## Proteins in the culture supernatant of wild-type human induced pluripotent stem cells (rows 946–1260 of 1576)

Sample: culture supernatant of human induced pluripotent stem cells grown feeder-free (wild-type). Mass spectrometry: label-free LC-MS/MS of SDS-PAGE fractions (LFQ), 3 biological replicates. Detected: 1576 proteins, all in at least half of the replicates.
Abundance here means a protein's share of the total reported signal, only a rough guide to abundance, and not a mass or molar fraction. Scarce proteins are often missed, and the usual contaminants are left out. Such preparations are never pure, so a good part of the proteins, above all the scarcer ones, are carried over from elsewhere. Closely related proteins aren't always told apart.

gene name	protein	amount (ppm)	found in	known location
ACOT13	Acyl-coenzyme A thioesterase 13	23	3/3	cytoplasm and cytosol
THOP1	Thimet oligopeptidase	23	2/3	cytoplasm
LSM2	U6 snRNA-associated Sm-like protein LSm2	23	2/3	nucleus
UFD1	Ubiquitin recognition factor in ER-associated degradation protein 1	23	3/3	nucleus and cytoplasm
PTGES3	Prostaglandin E synthase 3	23	2/3	cytoplasm
DKK3	Dickkopf-related protein 3	23	2/3	secreted
GNB2	Guanine nucleotide-binding protein G(I)/G(S)/G(T) subunit beta-2	23	3/3	cytoplasm and perinuclear region
TMOD3	Tropomodulin-3	23	2/3	cytoplasm and cytoskeleton
HMBS	Porphobilinogen deaminase	23	3/3	cytoplasm and cytosol
YTHDF2	YTH domain-containing family protein 2	23	3/3	cytoplasm and cytosol
ADD1	Alpha-adducin	23	2/3	cytoplasm and cytoskeleton
ACY1	Aminoacylase-1	23	3/3	cytoplasm
DNAJC9	DnaJ homolog subfamily C member 9	23	2/3	nucleus and cytoplasm
FEN1	Flap endonuclease 1	23	2/3	nucleus and nucleolus
UGDH	UDP-glucose 6-dehydrogenase	23	2/3	
IDE	Insulin-degrading enzyme	23	2/3	cytoplasm and cytosol
GDI1	Rab GDP dissociation inhibitor alpha	22	3/3	cytoplasm and Golgi
PSAP	Prosaposin	22	2/3	lysosome and secreted
PRDX4	Peroxiredoxin-4	22	3/3	cytoplasm and endoplasmic reticulum
PPIL3	Peptidyl-prolyl cis-trans isomerase-like 3	22	3/3	
SLC16A1	Monocarboxylate transporter 1	22	3/3	cell membrane and basolateral cell membrane
BPNT1	3'(2'),5'-bisphosphate nucleotidase 1	22	2/3	
LSM4	U6 snRNA-associated Sm-like protein LSm4	22	3/3	nucleus
IST1	IST1 homolog	22	2/3	cytoplasmic vesicle and cytoplasm
CIRBP	Cold-inducible RNA-binding protein	22	3/3	nucleus and nucleoplasm
XPOT	Exportin-T	22	2/3	nucleus and cytoplasm
VSNL1	Visinin-like protein 1	22	3/3	
MTREX	Exosome RNA helicase MTR4	22	2/3	nucleus and nucleoplasm
EEF1E1	Eukaryotic translation elongation factor 1 epsilon-1	22	2/3	cytoplasm and cytosol
EPHA1	Ephrin type-A receptor 1	22	3/3	cell membrane
UBFD1	Ubiquitin domain-containing protein UBFD1	22	3/3	
NANS	N-acetylneuraminate-9-phosphate synthase	22	3/3	
SAFB	Scaffold attachment factor B1	21	3/3	nucleus
COPS5	COP9 signalosome complex subunit 5	21	3/3	cytoplasm and cytosol
EDIL3	EGF-like repeat and discoidin I-like domain-containing protein 3	21	2/3	secreted
MAT2B	Methionine adenosyltransferase 2 subunit beta	21	3/3	
RUVBL2	RuvB-like 2	21	3/3	nucleus and nucleoplasm
MANF	Mesencephalic astrocyte-derived neurotrophic factor	21	3/3	secreted and endoplasmic reticulum
DSP	Desmoplakin	21	3/3	cell junction and desmosome
BTD	Biotinidase	21	2/3	secreted and extracellular space
UBE2H	Ubiquitin-conjugating enzyme E2 H	21	3/3	
PPP1R7	Protein phosphatase 1 regulatory subunit 7	21	3/3	nucleus
HCFC1	Host cell factor 1	21	3/3	cytoplasm and nucleus
PHF5A	PHD finger-like domain-containing protein 5A	21	2/3	nucleus
RAB5A	Ras-related protein Rab-5A	21	2/3	cell membrane and early endosome membrane
EIF1B	Eukaryotic translation initiation factor 1b	20	2/3	
DPP9	Dipeptidyl peptidase 9	20	2/3	cytoplasm and cytosol
PYGB	Glycogen phosphorylase, brain form	20	2/3	
SHPK	Sedoheptulokinase	20	3/3	cytoplasm
UBQLN1	Ubiquilin-1	20	2/3	cytoplasm and nucleus
TUBA1C	Tubulin alpha-1C chain	20	2/3	cytoplasm and cytoskeleton
DRG1	Developmentally-regulated GTP-binding protein 1	20	3/3	nucleus and cytoplasm
UBAP2L	Ubiquitin-associated protein 2-like	20	3/3	nucleus and chromosome
WFDC2	WAP four-disulfide core domain protein 2	20	3/3	secreted
HMGN3	High mobility group nucleosome-binding domain-containing protein 3	20	3/3	nucleus
NT5DC1	5'-nucleotidase domain-containing protein 1	20	3/3	
SNRNP70	U1 small nuclear ribonucleoprotein 70 kDa	20	2/3	nucleus and nucleoplasm
EIF4B	Eukaryotic translation initiation factor 4B	20	2/3	
L1CAM	Neural cell adhesion molecule L1	20	3/3	cell membrane and cell projection
C11orf54	Ester hydrolase C11orf54	20	2/3	nucleus and cytoplasm
IGF2R	Cation-independent mannose-6-phosphate receptor	20	3/3	Golgi and endosome membrane
TUBA1A/TUBA3D/TUBA3C/…	Tubulin alpha-1A chain	20	2/3	cytoplasm and cytoskeleton
COX6B1	Cytochrome c oxidase subunit 6B1	19	2/3	mitochondrion
CAD	Multifunctional protein CAD	19	3/3	cytoplasm and nucleus
RBPMS	RNA-binding protein with multiple splicing	19	3/3	nucleus and cytoplasm
TWSG1	Twisted gastrulation protein homolog 1	19	2/3	secreted
CNMD	Leukocyte cell-derived chemotaxin 1	19	2/3	secreted and extracellular space
BZW2	eIF5-mimic protein 1	19	2/3	cytoplasm
UBE2E2/UBE2E3/UBE2E1	Ubiquitin-conjugating enzyme E2 E2	19	2/3	
HDAC2	Histone deacetylase 2	19	2/3	nucleus and cytoplasm
HEXB	Beta-hexosaminidase subunit beta	19	3/3	lysosome and cytoplasmic vesicle
PLXDC2	Plexin domain-containing protein 2	19	3/3	membrane
PDCD6	Programmed cell death protein 6	19	2/3	endoplasmic reticulum and cytoplasmic vesicle
POLR2G	DNA-directed RNA polymerase II subunit RPB7	19	2/3	nucleus
EXOSC4	Exosome complex component RRP41	19	3/3	cytoplasm and nucleus
MANBA	Beta-mannosidase	19	3/3	lysosome
RRAS2	Ras-related protein R-Ras2	19	2/3	cell membrane and Golgi
TUBB8	Tubulin beta-8 chain	19	2/3	cytoplasm and cytoskeleton
CDH13	Cadherin-13	18	2/3	cell membrane and cytoplasm
ACYP1	Acylphosphatase-1	18	2/3	
GRHPR	Glyoxylate reductase/hydroxypyruvate reductase	18	3/3	
UBR4	E3 ubiquitin-protein ligase UBR4	18	3/3	cytoplasm and cytoskeleton
QDPR	Dihydropteridine reductase	18	3/3	
IPO9	Importin-9	18	3/3	cytoplasm and nucleus
PCOLCE2	Procollagen C-endopeptidase enhancer 2	18	3/3	secreted
SNRPB2	U2 small nuclear ribonucleoprotein B''	18	3/3	nucleus
CTH	Cystathionine gamma-lyase	18	2/3	cytoplasm
CTTN	Src substrate cortactin	18	3/3	cytoplasm and cytoskeleton
L1TD1	LINE-1 type transposase domain-containing protein 1	18	2/3	
LUC7L3	Luc7-like protein 3	18	3/3	nucleus
RANBP3	Ran-binding protein 3	18	3/3	cytoplasm and nucleus
HMOX2	Heme oxygenase 2	18	3/3	microsome membrane and endoplasmic reticulum
VTA1	Vacuolar protein sorting-associated protein VTA1 homolog	18	2/3	cytoplasm and endosome membrane
VPS29	Vacuolar protein sorting-associated protein 29	18	3/3	cytoplasm and membrane
FBN1	Fibrillin-1	18	3/3	secreted and extracellular space
PAK1	Serine/threonine-protein kinase PAK 1	18	2/3	cytoplasm and cell junction
ALDH9A1	4-trimethylaminobutyraldehyde dehydrogenase	18	3/3	cytoplasm and cytosol
GDF15	Growth/differentiation factor 15	18	2/3	secreted
RPS27L	Ribosomal protein eS27-like	18	2/3	
MCAM	Cell surface glycoprotein MUC18	18	3/3	membrane
PGM3	Phosphoacetylglucosamine mutase	18	2/3	
THUMPD1	THUMP domain-containing protein 1	18	3/3	
PSMD11	26S proteasome non-ATPase regulatory subunit 11	17	3/3	nucleus and cytoplasm
NAE1	NEDD8-activating enzyme E1 regulatory subunit	17	2/3	cell membrane
PSMD5	26S proteasome non-ATPase regulatory subunit 5	17	2/3	
SRM	Spermidine synthase	17	3/3	
PTPRS	Receptor-type tyrosine-protein phosphatase S	17	3/3	cell membrane and cell projection
EIF3H	Eukaryotic translation initiation factor 3 subunit H	17	3/3	cytoplasm
COPS7B	COP9 signalosome complex subunit 7b	17	2/3	cytoplasm and nucleus
GATD3	Glutamine amidotransferase-like class 1 domain-containing protein 3, mitochondrial	17	3/3	mitochondrion
DYNLL2	Dynein light chain 2, cytoplasmic	17	2/3	cytoplasm and cytoskeleton
DKC1	H/ACA ribonucleoprotein complex subunit DKC1	17	3/3	nucleus and nucleolus
RPL35	Large ribosomal subunit protein uL29	17	2/3	cytoplasm
YBX3	Y-box-binding protein 3	17	3/3	cytoplasm and nucleus
TIGAR	Fructose-2,6-bisphosphatase TIGAR	17	3/3	cytoplasm and nucleus
ECPAS	Proteasome adapter and scaffold protein ECM29	17	3/3	endoplasmic reticulum and endosome
PDCL3	Phosducin-like protein 3	17	2/3	cytoplasm and perinuclear region
AFDN	Afadin	17	3/3	cell junction and adherens junction
ABCF1	ATP-binding cassette sub-family F member 1	17	2/3	cytoplasm and nucleus
STX7	Syntaxin-7	17	3/3	early endosome membrane
ADAM17	Disintegrin and metalloproteinase domain-containing protein 17	17	3/3	cell membrane
MYL9	Myosin regulatory light polypeptide 9	17	2/3	cytoplasm and cytoskeleton
GDF3	Growth/differentiation factor 3	17	3/3	secreted and cytoplasm
FAH	Fumarylacetoacetase	17	3/3	
HEBP1	Heme-binding protein 1	16	3/3	cytoplasm
CIAPIN1	Anamorsin	16	3/3	cytoplasm and nucleus
PRCP	Lysosomal Pro-X carboxypeptidase	16	3/3	lysosome
ANXA4	Annexin A4	16	2/3	zymogen granule membrane
UBE2V2	Ubiquitin-conjugating enzyme E2 variant 2	16	3/3	
COL4A1	Collagen alpha-1(IV) chain	16	3/3	secreted and extracellular space
ITPA	Inosine triphosphate pyrophosphatase	16	3/3	cytoplasm
A8K6T3	cDNA FLJ78674, highly similar to Homo sapiens desmocollin type 4	16	2/3	
NRP2	Neuropilin-2	16	3/3	membrane and secreted
ATXN10	Ataxin-10	16	2/3	cytoplasm and perinuclear region
SEPTIN11	Septin-11	16	2/3	cytoplasm and cytoskeleton
AP3B1	AP-3 complex subunit beta-1	16	2/3	cytoplasmic vesicle and clathrin-coated vesicle membrane
SERPINB1	Leukocyte elastase inhibitor	16	2/3	secreted and cytoplasm
SRSF11	Serine/arginine-rich splicing factor 11	16	2/3	nucleus
PAWR	PRKC apoptosis WT1 regulator protein	16	3/3	cytoplasm and nucleus
SYNE1	Nesprin-1	16	2/3	nucleus and cytoplasm
MCTS1/MCTS2	Malignant T-cell-amplified sequence 1	16	3/3	cytoplasm
TUBB3	Tubulin beta-3 chain	16	2/3	cytoplasm and cytoskeleton
PPM1G	Protein phosphatase 1G	16	2/3	cytoplasm and membrane
HDGFL3	Hepatoma-derived growth factor-related protein 3	15	3/3	nucleus
TJP1	Tight junction protein 1	15	3/3	cell membrane and cell junction
HSD17B4	Peroxisomal multifunctional enzyme type 2	15	3/3	peroxisome
VBP1	Prefoldin subunit 3	15	3/3	cytoplasm and nucleus
PSMG1	Proteasome assembly chaperone 1	15	3/3	cytoplasm and endoplasmic reticulum
RNH1	Ribonuclease inhibitor	15	2/3	cytoplasm and nucleus
FAU	Ubiquitin-like FUBI-ribosomal protein eS30 fusion protein	15	2/3	cytoplasm and nucleus
CLINT1	Clathrin interactor 1	15	2/3	cytoplasm and perinuclear region
PPIH	Peptidyl-prolyl cis-trans isomerase H	15	3/3	nucleus and cytoplasm
SARS1	Serine--tRNA ligase, cytoplasmic	15	2/3	cytoplasm and nucleus
CRYZ	Quinone oxidoreductase	15	3/3	cytoplasm
CYB5R2	NADH-cytochrome b5 reductase 2	15	3/3	
FAT3	Protocadherin Fat 3	15	3/3	membrane
LTBP1	Latent-transforming growth factor beta-binding protein 1	15	2/3	secreted and extracellular space
TMA7/TMA7B	Translation machinery-associated protein 7	15	2/3	
CCDC6	Coiled-coil domain-containing protein 6	15	3/3	cytoplasm and cytoskeleton
CPSF6	Cleavage and polyadenylation specificity factor subunit 6	15	2/3	nucleus and nucleoplasm
ROBO1	Roundabout homolog 1	15	3/3	cell membrane and cell projection
UBA3	NEDD8-activating enzyme E1 catalytic subunit	15	2/3	
ECHDC1	Ethylmalonyl-CoA decarboxylase	15	2/3	cytoplasm and cytosol
SPOCK2	Testican-2	15	3/3	secreted and extracellular space
HMOX1	Heme oxygenase 1	14	2/3	endoplasmic reticulum
TWF1	Twinfilin-1	14	2/3	cytoplasm and cytoskeleton
EXOSC2	Exosome complex component RRP4	14	3/3	cytoplasm and nucleus
ENOPH1	Enolase-phosphatase E1	14	2/3	cytoplasm and nucleus
DARS1	Aspartate--tRNA ligase, cytoplasmic	14	2/3	cytoplasm and cytosol
PSMD13	26S proteasome non-ATPase regulatory subunit 13	14	2/3	
CNPY2	Protein canopy homolog 2	14	3/3	endoplasmic reticulum
RTN4	Reticulon-4	14	2/3	endoplasmic reticulum and cell membrane
GPC3	Glypican-3	14	3/3	cell membrane
PRPS1	Ribose-phosphate pyrophosphokinase 1	14	2/3	
VPS35	Vacuolar protein sorting-associated protein 35	14	2/3	cytoplasm and membrane
CEP290	Centrosomal protein of 290 kDa	14	2/3	cytoplasm and cytoskeleton
ENPP1	Ectonucleotide pyrophosphatase/phosphodiesterase family member 1	14	3/3	cell membrane and basolateral cell membrane
ADAMTS16	A disintegrin and metalloproteinase with thrombospondin motifs 16	14	2/3	secreted and extracellular space
GALM	Galactose mutarotase	14	3/3	cytoplasm
RTN4R	Reticulon-4 receptor	14	3/3	cell membrane and membrane raft
EPB41L2	Band 4.1-like protein 2	14	2/3	cytoplasm and cytoskeleton
DRAXIN	Draxin	14	3/3	secreted
AP1M1	AP-1 complex subunit mu-1	14	2/3	Golgi and cytoplasmic vesicle
CRK	Adapter molecule crk	14	3/3	cytoplasm and cell membrane
IGSF8	Immunoglobulin superfamily member 8	14	3/3	cell membrane
NIT2	Omega-amidase NIT2	14	3/3	cytoplasm
TNPO1	Transportin-1	14	3/3	cytoplasm and nucleus
ARF6	ADP-ribosylation factor 6	14	3/3	cytoplasm and cytosol
PITPNA	Phosphatidylinositol transfer protein alpha isoform	13	3/3	cytoplasm and nucleus
METAP2	Methionine aminopeptidase 2	13	2/3	cytoplasm
PPM1A	Protein phosphatase 1A	13	2/3	nucleus and cytoplasm
IGF2	Insulin-like growth factor 2	13	2/3	secreted
EIF4EBP1	Eukaryotic translation initiation factor 4E-binding protein 1	13	3/3	cytoplasm and nucleus
SNRPF	Small nuclear ribonucleoprotein F	13	2/3	cytoplasm and cytosol
EIF3J	Eukaryotic translation initiation factor 3 subunit J	13	3/3	cytoplasm
FUBP3	Far upstream element-binding protein 3	13	2/3	nucleus
DCTD	Deoxycytidylate deaminase	13	2/3	
VARS1	Valine--tRNA ligase	13	3/3	
RPA2	Replication protein A 32 kDa subunit	13	3/3	nucleus and pml body
ASF1A	Histone chaperone ASF1A	13	3/3	nucleus and chromosome
CHGB	Secretogranin-1	13	3/3	secreted
DHPS	Deoxyhypusine synthase	13	2/3	
ADAMTS4	A disintegrin and metalloproteinase with thrombospondin motifs 4	13	2/3	secreted and extracellular space
RPL32	Large ribosomal subunit protein eL32	13	2/3	cytoplasm
HAT1	Histone acetyltransferase type B catalytic subunit	13	3/3	nucleus and mitochondrion
SARNP	SAP domain-containing ribonucleoprotein	13	2/3	nucleus
CDV3	Protein CDV3 homolog	13	3/3	cytoplasm
DOCK1	Dedicator of cytokinesis protein 1	13	3/3	cytoplasm and membrane
CDK1	Cyclin-dependent kinase 1	13	3/3	nucleus and cytoplasm
GPC2	Glypican-2	13	3/3	cell membrane and secreted
PPP2R2A	Serine/threonine-protein phosphatase 2A 55 kDa regulatory subunit B alpha isoform	13	2/3	
TMEM132A	Transmembrane protein 132A	13	3/3	Golgi and endoplasmic reticulum
FNBP1L	Formin-binding protein 1-like	13	2/3	cytoplasm and cytoskeleton
RPA1	Replication protein A 70 kDa DNA-binding subunit	13	2/3	nucleus and pml body
GABARAPL2	Gamma-aminobutyric acid receptor-associated protein-like 2	13	2/3	cytoplasmic vesicle and autophagosome
MVD	Diphosphomevalonate decarboxylase	13	3/3	cytoplasm
YKT6	Synaptobrevin homolog YKT6	13	2/3	cytoplasm and cytosol
CA2	Carbonic anhydrase 2	13	3/3	cytoplasm and cell membrane
GABARAP	Gamma-aminobutyric acid receptor-associated protein	12	2/3	cytoplasmic vesicle and autophagosome membrane
EIF2B1	Translation initiation factor eIF2B subunit alpha	12	2/3	cytoplasm and cytosol
LRG1	Leucine-rich alpha-2-glycoprotein	12	2/3	secreted
CHST14	Carbohydrate sulfotransferase 14	12	3/3	Golgi
IGDCC3	Immunoglobulin superfamily DCC subclass member 3	12	3/3	membrane
ADAMTS8	A disintegrin and metalloproteinase with thrombospondin motifs 8	12	3/3	secreted and extracellular space
TOP2B	DNA topoisomerase 2-beta	12	3/3	nucleus and nucleolus
SLC39A10	Zinc transporter ZIP10	12	2/3	cell membrane and apical cell membrane
DFFA	DNA fragmentation factor subunit alpha	12	2/3	cytoplasm
MYEF2	Myelin expression factor 2	12	2/3	nucleus
PSMF1	Proteasome inhibitor PI31 subunit	12	2/3	cytoplasm and endoplasmic reticulum
GAA	Lysosomal alpha-glucosidase	12	2/3	lysosome
SIN3A	Paired amphipathic helix protein Sin3a	12	2/3	nucleus and nucleolus
NMT1	Glycylpeptide N-tetradecanoyltransferase 1	12	3/3	cytoplasm and cytosol
SNRPC	U1 small nuclear ribonucleoprotein C	12	2/3	nucleus
HNRNPU	Heterogeneous nuclear ribonucleoprotein U	12	2/3	nucleus and chromosome
DLL3	Delta-like protein 3	11	2/3	membrane
L1RE1	LINE-1 retrotransposable element ORF1 protein	11	3/3	nucleus and nucleolus
RRM1	Ribonucleoside-diphosphate reductase large subunit	11	2/3	cytoplasm
PFDN6	Prefoldin subunit 6	11	2/3	
ST6GAL2	Beta-galactoside alpha-2,6-sialyltransferase 2	11	2/3	Golgi
RPL36	Large ribosomal subunit protein eL36	11	2/3	cytoplasm and cytosol
PHPT1	14 kDa phosphohistidine phosphatase	11	2/3	cytoplasm
POTEE/POTEF	POTE ankyrin domain family member E	11	3/3	
STAM	Signal transducing adapter molecule 1	11	3/3	cytoplasm and early endosome membrane
EFEMP1	EGF-containing fibulin-like extracellular matrix protein 1	11	3/3	secreted and extracellular space
CD44	CD44 antigen	11	3/3	cell membrane and cell projection
COPB1	Coatomer subunit beta	11	2/3	cytoplasm and Golgi
CS	Citrate synthase, mitochondrial	11	2/3	mitochondrion
ACO1	Cytoplasmic aconitate hydratase	11	2/3	cytoplasm and cytosol
GSN	Gelsolin	11	3/3	cytoplasm and cytoskeleton
PRKAR2A	cAMP-dependent protein kinase type II-alpha regulatory subunit	11	2/3	cytoplasm and cell membrane
ESD	S-formylglutathione hydrolase	11	3/3	cytoplasm and cytoplasmic vesicle
XYLT1	Xylosyltransferase 1	11	3/3	Golgi and secreted
SMARCC1	SWI/SNF complex subunit SMARCC1	11	3/3	nucleus and cytoplasm
WDR12	Ribosome biogenesis protein WDR12	11	2/3	nucleus and nucleolus
PPME1	Protein phosphatase methylesterase 1	11	2/3	
PSIP1	PC4 and SFRS1-interacting protein	11	2/3	nucleus
VAPB	Vesicle-associated membrane protein-associated protein B/C	11	2/3	endoplasmic reticulum
DNAJB11	DnaJ homolog subfamily B member 11	11	2/3	endoplasmic reticulum
ROR1	Inactive tyrosine-protein kinase transmembrane receptor ROR1	11	3/3	membrane and cell projection
CTPS1	CTP synthase 1	11	2/3	cytoplasm and cytosol
CSNK2A1/CSNK2A3	Casein kinase II subunit alpha	11	2/3	nucleus
BCLAF1	Bcl-2-associated transcription factor 1	11	2/3	cytoplasm and nucleus
UBQLN2	Ubiquilin-2	11	3/3	cytoplasm and nucleus
SGTA	Small glutamine-rich tetratricopeptide repeat-containing protein alpha	10	3/3	cytoplasm and nucleus
KIF5B	Kinesin-1 heavy chain	10	3/3	cytoplasm and cytoskeleton
HMGA2	High mobility group protein HMGI-C	10	3/3	nucleus
ANG	Angiogenin	10	2/3	secreted and nucleus
LSM12	Protein LSM12	10	3/3	cytoplasm
PSPC1	Paraspeckle component 1	10	3/3	nucleus and nucleolus
EIF5	Eukaryotic translation initiation factor 5	10	2/3	cytoplasm
GINS1	DNA replication complex GINS protein PSF1	10	3/3	nucleus and chromosome
ADAMTS19	A disintegrin and metalloproteinase with thrombospondin motifs 19	10	3/3	secreted and extracellular space
SEC24C	Protein transport protein Sec24C	10	2/3	cytoplasmic vesicle and copii-coated vesicle membrane
ACBD3	Golgi resident protein GCP60	10	3/3	Golgi and mitochondrion
ATP6V1B2	V-type proton ATPase subunit B, brain isoform	10	3/3	apical cell membrane and melanosome
EIF4H	Eukaryotic translation initiation factor 4H	10	2/3	cytoplasm and perinuclear region
KLK13	Kallikrein-13	10	3/3	secreted
SEC23A	Protein transport protein Sec23A	10	2/3	cytoplasmic vesicle and copii-coated vesicle membrane
CLNS1A	Methylosome subunit pICln	10	2/3	cytoplasm and cytosol
MCM4	DNA replication licensing factor MCM4	10	2/3	nucleus and chromosome
THRAP3	Thyroid hormone receptor-associated protein 3	10	2/3	nucleus and nucleoplasm
GLG1	Golgi apparatus protein 1	10	3/3	Golgi and cytoplasm
SOD3	Extracellular superoxide dismutase [Cu-Zn]	9.9	3/3	secreted and extracellular space
GTF2F1	General transcription factor IIF subunit 1	9.9	3/3	nucleus
TNFRSF8	Tumor necrosis factor receptor superfamily member 8	9.9	2/3	cell membrane and cytoplasm
SRRT	Serrate RNA effector molecule homolog	9.9	3/3	nucleus and nucleoplasm
PVR	Poliovirus receptor	9.9	2/3	cell membrane and secreted
ADPRS	ADP-ribosylhydrolase ARH3	9.8	2/3	nucleus and cytoplasm
PPP1CB	Serine/threonine-protein phosphatase PP1-beta catalytic subunit	9.8	2/3	cytoplasm and nucleus
CRMP1	Dihydropyrimidinase-related protein 1	9.7	2/3	cytoplasm and cytoskeleton
PPP1R12A	Protein phosphatase 1 regulatory subunit 12A	9.7	2/3	cytoplasm and cytoskeleton
PDZD11	PDZ domain-containing protein 11	9.7	2/3	secreted and cytoplasm
PPP6C	Serine/threonine-protein phosphatase 6 catalytic subunit	9.7	2/3	mitochondrion and cytoplasm
CLASP1	CLIP-associating protein 1	9.7	2/3	cytoplasm and cytoskeleton
HIKESHI	Protein Hikeshi	9.7	2/3	cytoplasm and cytosol
COL2A1	Collagen alpha-1(II) chain	9.6	2/3	secreted and extracellular space
SRSF7	Serine/arginine-rich splicing factor 7	9.6	2/3	nucleus and cytoplasm
UBE2A	Ubiquitin-conjugating enzyme E2 A	9.5	3/3	late endosome and lysosome
CXADR	Coxsackievirus and adenovirus receptor	9.4	2/3	cell membrane and basolateral cell membrane
PTPRG	Receptor-type tyrosine-protein phosphatase gamma	9.4	3/3	membrane
NUP50	Nuclear pore complex protein Nup50	9.4	3/3	nucleus and nuclear pore complex
GPC6	Glypican-6	9.4	2/3	cell membrane and secreted
A1BG	Alpha-1B-glycoprotein	9.4	2/3	secreted
PSMD10	26S proteasome non-ATPase regulatory subunit 10	9.4	3/3	cytoplasm and nucleus
TTC1	Tetratricopeptide repeat protein 1	9.3	2/3	
EIF2S2	Eukaryotic translation initiation factor 2 subunit 2	9.3	3/3	cytoplasm and cytosol
CTSZ	Cathepsin Z	9.3	2/3	lysosome
LIMA1	LIM domain and actin-binding protein 1	9.3	3/3	cytoplasm and cell junction
DCUN1D1	DCN1-like protein 1	9.3	2/3	nucleus and cytoplasm
HAPLN1	Hyaluronan and proteoglycan link protein 1	9.2	3/3	secreted and extracellular space
SEC23B	Protein transport protein Sec23B	9.1	2/3	cytoplasmic vesicle and copii-coated vesicle membrane
LINGO1	Leucine-rich repeat and immunoglobulin-like domain-containing nogo receptor-interacting protein 1	9.1	2/3	cell membrane
RAB5C	Ras-related protein Rab-5C	9	3/3	cell membrane and early endosome membrane
EFTUD2	116 kDa U5 small nuclear ribonucleoprotein component	8.9	2/3	nucleus
DYNC1I2	Cytoplasmic dynein 1 intermediate chain 2	8.9	2/3	cytoplasm and cytoskeleton